**PF3D7_1133200 (Erythrocyte membrane protein pfemp3) in Plasmodium falciparum**

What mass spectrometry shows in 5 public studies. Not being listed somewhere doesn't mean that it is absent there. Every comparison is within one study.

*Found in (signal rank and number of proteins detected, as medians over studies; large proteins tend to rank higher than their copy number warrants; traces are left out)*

  asexual blood stage (Plasmodium falciparum with Homo sapiens); #1000 of 5900 (1 study)
  gametocytes; #1200 of 4300 (1 study)
  cultured cells; #1700 of 3800 (2 studies, 1600 to 1700)
  cultured cells (Plasmodium falciparum with Homo sapiens); #1700 of 2600 (1 study)

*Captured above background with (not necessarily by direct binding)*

  PF3D7_0306100-GFP pull-down vs control beads [GFP-trap pull-downs from nuclear extract of mixed-stage asexual Plasmodium falciparum 3D7 parasites]: 2.3× (n=4)
  PF3D7_1451200-GFP pull-down vs control beads [GFP-trap pull-downs from nuclear extract of mixed-stage asexual Plasmodium falciparum 3D7 parasites]: 3.9× (n=4)